Title: PDXP (Pyridoxal phosphatase), Sus scrofa

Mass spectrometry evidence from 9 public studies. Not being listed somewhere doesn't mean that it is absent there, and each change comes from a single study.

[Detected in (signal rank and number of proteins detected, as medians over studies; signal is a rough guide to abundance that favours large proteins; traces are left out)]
cerebral cortex; #580 of 4600 (1 study)
caudate nucleus; #620 of 5100 (1 study)
oocytes; #380 of 1700 (1 study)
duodenum; #1400 of 3500 (1 study)
liver; #2600 of 5600 (1 study)
jejunum; #2200 of 3500 (1 study)
longissimus dorsi muscle; #2700 of 5100 (1 study)
pancreas; #3100 of 6500 (2 studies, 3000 to 3200)
pituitary gland; #3200 of 6400 (1 study)
pancreatic ductal organoids; #4700 of 8300 (1 study)

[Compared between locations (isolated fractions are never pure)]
jejunum vs proximal colon [gastrointestinal mucus of adult pig]: 1.4× higher (n=3)